**vig-1 (Hyaluronan/mRNA-binding protein domain-containing protein) in Caenorhabditis elegans [H2KYR1]**

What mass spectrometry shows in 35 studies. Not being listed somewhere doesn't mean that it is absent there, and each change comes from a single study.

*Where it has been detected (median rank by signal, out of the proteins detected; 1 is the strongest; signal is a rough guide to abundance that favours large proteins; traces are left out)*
• gonad | #71 of 2500 (1 study)
• germline | #43 of 720 (1 study)
• embryo | #87 of 1900 (1 study)
• whole organism | #130 of 3800 (7 studies, 39 to 290)
• adult worm | #120 of 2100 (1 study)
• larva | #170 of 3300 (1 study)
• whole animal | #200 of 4300 (5 studies, 160 to 360)
• L4 larva | #140 of 1700 (1 study)
• young adult | #210 of 3000 (4 studies, 110 to 690)
• whole body | #190 of 1800 (9 studies, middle half 130 to 260)
• whole body (Caenorhabditis elegans with Salmonella enterica) | #99 of 320 (1 study)
• intestine | #260 of 2100 (1 study)
• whole worm | #240 of 1400 (1 study)
• dauer larva | #390 of 3100 (1 study)

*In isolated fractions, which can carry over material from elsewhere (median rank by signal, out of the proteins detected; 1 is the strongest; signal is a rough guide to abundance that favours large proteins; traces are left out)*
• larva, soluble fraction | #36 of 790 (1 study)
• whole animal, polysomes | #95 of 2900 (1 study)
• whole animal, insoluble fraction | #220 of 3900 (1 study)
• whole-animal lysate, soluble fraction | #310 of 4000 (1 study)
• whole-animal lysate, insoluble fraction | #420 of 2700 (1 study)

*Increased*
• whole daf-2(e1370) mutant Caenorhabditis elegans larvae; L3 larvae (exiting dauer) vs dauer larvae: 3.4-fold (n=3)
• insoluble fraction of lysate from non-synchronized hsp-17 deletion Caenorhabditis elegans heated at 37 °C; added Hsp16.2 vs no added chaperone: 2.9-fold (n=4)

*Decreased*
• single whole adult Caenorhabditis elegans worms; adult day 10 vs adult day 1: 1.7-fold (n=10)
• single whole adult Caenorhabditis elegans worms; adult day 5 vs adult day 1: 2.5-fold (n=11)
• insoluble protein aggregates from Caenorhabditis elegans; day 6 vs day 0, wild type: 4.5-fold (n=3)
• insoluble fraction of lysate from non-synchronized hsp-17 deletion Caenorhabditis elegans heated at 37 °C; added Sip1 vs no added chaperone: 1.9-fold (n=4)
• whole adult C. elegans worms; day 15 vs day 1 of adulthood, wild type: 2.3-fold (n=4)
• whole adult Caenorhabditis elegans worms fed E. coli HT115; tif-1A RNAi vs control RNAi at adult day 12: 1.6-fold (n=5)
• whole adult Caenorhabditis elegans worms fed E. coli HT115; adult day 12 vs adult day 2, both control RNAi: 1.7-fold (n=5)
• whole 4-day-old adult Caenorhabditis elegans EG1285 unc-47p::GFP GABAergic reporter worms; 200 µg/mL silica nanoparticles vs water mock control: 2.1-fold (n=6)

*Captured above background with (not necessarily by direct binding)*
• streptavidin pull-downs from L4-stage Caenorhabditis elegans worms grown on OP50 with biotin at 25 C; MSTR-1::TurboID pull-down vs wild-type N2 (no TurboID): quantified only in MSTR-1 TurboID (n=3)
• GFP-Trap pull-downs from Caenorhabditis elegans; GCN-1 pull-down vs N2 control: 3.4-fold (n=3)

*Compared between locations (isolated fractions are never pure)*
• Caenorhabditis elegans; gonad vs intestine, single-worm tissue: 3.7-fold higher (n=6)
• Caenorhabditis elegans; gonad vs intestine, tissue pooled from five worms: 2.2-fold higher (n=4)
• Caenorhabditis elegans; gonad vs intestine: 4.2-fold higher (n=3)